== Mus musculus BTB/POZ domain-containing protein 16 (Btbd16) ==

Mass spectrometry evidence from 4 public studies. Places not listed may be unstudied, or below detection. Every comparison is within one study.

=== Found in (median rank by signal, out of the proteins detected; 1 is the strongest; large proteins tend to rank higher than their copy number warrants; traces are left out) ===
urine [#1300 of 2000 (1 study)]
sperm [#2800 of 4600 (2 studies, 2400 to 3300)]

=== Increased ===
postnatal day 5 vs day 2, in oocytes isolated from mouse ovaries: quantified only in P5 (n=6)